ASTN2 (Astrotactin-2), Homo sapiens [O75129]

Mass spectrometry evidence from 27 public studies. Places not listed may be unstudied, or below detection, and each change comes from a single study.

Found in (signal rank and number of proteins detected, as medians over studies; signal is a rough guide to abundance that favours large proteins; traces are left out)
- D283 Med cells; rank 3300 of 9600 (1 study)
- prefrontal cortex; rank 3400 of 8500 (1 study)
- iPSC-derived neural cells; rank 3500 of 8300 (1 study)
- medulloblastoma; rank 3600 of 8200 (1 study)
- medulloblastoma tumor; rank 3600 of 8300 (1 study)
- anterior lens capsule; rank 3000 of 5500 (1 study)
- NB1 cells; rank 3700 of 6700 (1 study)
- COR-L24 cells; rank 4700 of 8500 (1 study)
- induced neurons; rank 4600 of 7600 (1 study)
- 22Rv1 cells; rank 4600 of 7300 (1 study)
- white matter; rank 4500 of 6900 (1 study)
- iPSC-derived dopaminergic neurons; rank 5200 of 8800 (1 study)
- KCNR cells; rank 5200 of 8700 (1 study)
- SH-SY5Y cells; rank 6000 of 9400 (1 study)
- embryoid bodies; rank 6100 of 8900 (1 study)

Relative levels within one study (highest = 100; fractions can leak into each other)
- CAL-33 cells 100, HEK293T cells 74, SK-N-AS cells 48

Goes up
- cortical organoids (BrainPhys medium) vs undifferentiated iPSCs — 10-week cortical organoids differentiated from human induced pluripotent stem cells vs human induced pluripotent stem cells (UCLiOO017-A-1 line) — quantified only in BrainPhys organoid (n=3)
- 14 days of differentiation (PBS) vs undifferentiated — human neural stem cells differentiated in culture for 14 days vs human neural stem cells in culture — quantified only in PBS (n=3)
- embryoid body differentiation vs undifferentiated stem cells — embryoid bodies differentiated from human H9 embryonic stem cells vs human H9 embryonic stem cells — 1.4-fold (n=3)
- embryoid body differentiation vs undifferentiated stem cells — embryoid bodies differentiated from human HS980 embryonic stem cells vs human HS980 embryonic stem cells — 1.5-fold (n=3)
- day 1 vs day 0 of neuronal differentiation — H9 human embryonic stem cells differentiating into induced neurons by NGN2 induction — 1.5-fold (n=2)
- day 2 vs day 0 of neuronal differentiation — H9 human embryonic stem cells differentiating into induced neurons by NGN2 induction — 2.2-fold (n=2)
- passage 0 vs day 17 of differentiation — human induced pluripotent stem cells differentiated into keratinocytes in culture — 2.3-fold (n=5)
- day 3 of neuronal differentiation vs undifferentiated iPSCs — human KOLF2.1J iPSCs differentiated into neurons in culture — 2.2-fold (n=5)
- day 7 of neuronal differentiation vs undifferentiated iPSCs — human KOLF2.1J iPSCs differentiated into neurons in culture — 3.1-fold (n=5)
- day 10 of neuronal differentiation vs undifferentiated iPSCs — human KOLF2.1J iPSCs differentiated into neurons in culture — 3.3-fold (n=5)
- day 14 of neuronal differentiation vs undifferentiated iPSCs — human KOLF2.1J iPSCs differentiated into neurons in culture — 5.4-fold (n=5); this study has 2 more such comparisons
- day 5 vs day 3 of doxycycline-induced NGN3 differentiation — human NGN3-inducible iPSC-derived neurons (NGN3m line) differentiated in culture — quantified only in Day 5 (n=3)
- differentiation day 1 (24 h) vs proliferating myoblasts (day -1) — immortalized human KM155C25 skeletal muscle satellite cells — 1.7-fold (n=3)
- differentiation day 2 (48 h) vs proliferating myoblasts (day -1) — immortalized human KM155C25 skeletal muscle satellite cells — 2.5-fold (n=3)
- differentiation day 3 (72 h) vs proliferating myoblasts (day -1) — immortalized human KM155C25 skeletal muscle satellite cells — 2.2-fold (n=3)
- differentiation day 4 (96 h) vs proliferating myoblasts (day -1) — immortalized human KM155C25 skeletal muscle satellite cells — 2-fold (n=3)
- doxycycline-induced expanded PABPN1 (Ala16) vs vehicle — cytosolic fraction of human MB135 myoblasts with inducible PABPN1 Ala16 — 2.1-fold (n=3)

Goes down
- day 12 vs day 0 of neuronal differentiation — H9 human embryonic stem cells differentiating into induced neurons by NGN2 induction — 1.4-fold (n=2)
- HSV-1 (MOI 0.1, 5 days) vs mock infection — human iPSC-derived (KOLF2.1J) neurons differentiated for 21 days — 2-fold (n=3)
- HSV-1 (MOI 1, 5 days) vs mock infection — human iPSC-derived (KOLF2.1J) neurons differentiated for 21 days — 2.6-fold (n=3)
- differentiated vs undifferentiated, wild type — human SH-SY5Y neuroblastoma cells — quantified only in Undiff WT (n=3)
- MPP8 knockout vs non-targeting control — human SK-N-BE2 neuroblastoma cells expressing Cas9 — quantified only in NTC control (n=3)

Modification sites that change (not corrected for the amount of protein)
- S278 phosphorylation (O75129): 10% serum (10 min) vs untreated — human BT-474 cells — 3.1-fold lower (n=4)